Escherichia coli Diacylglycerol kinase (dgkA) [P0ABN1]

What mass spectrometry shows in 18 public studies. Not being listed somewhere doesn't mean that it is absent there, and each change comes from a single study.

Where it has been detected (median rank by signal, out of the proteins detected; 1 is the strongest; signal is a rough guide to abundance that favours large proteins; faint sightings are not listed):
* cultured cells (Escherichia coli with Piromyces finnis)  no. 870 of 1600 (1 study)
* biofilm  no. 1100 of 2400 (1 study)
* cultured cells  no. 1200 of 2100 (13 studies, middle half 1000 to 1400)
* cultured cells (Escherichia coli with Escherichia phage hildybeyeler)  no. 1400 of 2400 (1 study)

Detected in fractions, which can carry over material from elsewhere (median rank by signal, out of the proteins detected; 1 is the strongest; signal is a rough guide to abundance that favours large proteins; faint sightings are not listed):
* cultured cells, membranes  no. 330 of 1300 (1 study)

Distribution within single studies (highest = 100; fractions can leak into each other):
* fractions of cultured cells: membrane vesicles, gradient fraction 4 100, membrane vesicles, gradient fraction 5 94, membrane vesicles, gradient fraction 3 78, membrane vesicles, gradient fraction 6 76, down to membrane vesicles 28

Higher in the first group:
* miaA deletion vs wild type, in extraintestinal pathogenic Escherichia coli strain UTI89 grown in LB to mid-log phase: 1.5× (n=3)